OPG063 – Poly(A) polymerase catalytic subunit in Vaccinia virus [O57184]

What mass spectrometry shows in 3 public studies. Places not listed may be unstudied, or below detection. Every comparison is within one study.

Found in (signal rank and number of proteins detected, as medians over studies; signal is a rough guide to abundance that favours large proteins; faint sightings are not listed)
- HFFF-TERT fibroblasts (Homo sapiens with Vaccinia virus) — #1700 of 6500 (2 studies, 920 to 2500)
- THP-1 macrophages (Homo sapiens with Vaccinia virus) — #2400 of 7200 (1 study)

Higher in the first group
- vaccinia virus 4 h vs 18 h mock, in human HFFF-TERT fibroblasts: 3x (n=3)
- vaccinia virus 6 h vs 18 h mock, in human HFFF-TERT fibroblasts: 6.9x (n=3)
- vaccinia virus 8 h vs 18 h mock, in human HFFF-TERT fibroblasts: 9.1x (n=3)
- vaccinia virus 12 h vs 18 h mock, in human HFFF-TERT fibroblasts: 12x (n=3); this study has 2 more such comparisons
- MVA infection (4 h) vs mock-infected, in human HFFF-TERT telomerase-immortalised foreskin fibroblasts: 9.6x (n=2)
- MVA infection (8 h) vs mock-infected, in human HFFF-TERT telomerase-immortalised foreskin fibroblasts: 12x (n=2)
- MVA infection (12 h) vs mock-infected, in human HFFF-TERT telomerase-immortalised foreskin fibroblasts: 14x (n=2)
- MVA infection (18 h) vs mock-infected, in human HFFF-TERT telomerase-immortalised foreskin fibroblasts: 15x (n=2)
- MVA infection with cytosine arabinoside (18 h) vs mock-infected, in human HFFF-TERT telomerase-immortalised foreskin fibroblasts: 13x (n=2)
- vvDD-IL15 vaccinia virus infection vs mock, in human PANC-1 pancreatic carcinoma cells: 4.9x (n=4)
- vvDD-IL2 vaccinia virus infection vs mock, in human PANC-1 pancreatic carcinoma cells: 3.9x (n=4)
- MVA infection (4 h) vs mock-infected (4 h), in PMA-differentiated human THP-1 macrophages: 5.5x (n=2)
- MVA infection (12 h) vs mock-infected (12 h), in PMA-differentiated human THP-1 macrophages: 10x (n=2)
- MVA infection with cytosine arabinoside (12 h) vs mock-infected (12 h), in PMA-differentiated human THP-1 macrophages: 7.1x (n=2)
- heat-inactivated MVA (12 h) vs mock-infected (12 h), in PMA-differentiated human THP-1 macrophages: 1.7x (n=2)